UBE2R2 (Ubiquitin conjugating enzyme E2 R2) in Chlorocebus sabaeus

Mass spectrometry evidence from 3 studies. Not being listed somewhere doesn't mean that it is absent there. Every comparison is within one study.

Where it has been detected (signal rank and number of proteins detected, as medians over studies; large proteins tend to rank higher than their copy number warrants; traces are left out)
* Vero E6 cells (Chlorocebus sabaeus with Severe acute respiratory syndrome coronavirus 2): #2800 of 5200 (2 studies, 2400 to 3200)
* Vero E6 cells: #3600 of 6100 (1 study)
* COS-7 cells: #4200 of 7900 (1 study)